## Methyl vanillate

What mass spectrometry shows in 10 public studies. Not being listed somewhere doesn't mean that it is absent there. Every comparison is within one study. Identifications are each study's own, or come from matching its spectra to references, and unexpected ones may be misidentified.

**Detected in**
• urine (Homo sapiens)  2 studies
• feces (Homo sapiens)  2 studies
• fruit (Eriobotrya japonica)  1 study
• blood serum (Homo sapiens)  1 study
• urine (Mus musculus with Anaerostipes sp.)  1 study
• urine (Mus musculus with Citrobacter portucalensis)  1 study
• blood serum (Mus musculus)  1 study
• fruit (Prunus armeniaca)  1 study
• adult female worms (Schistosoma mansoni)  1 study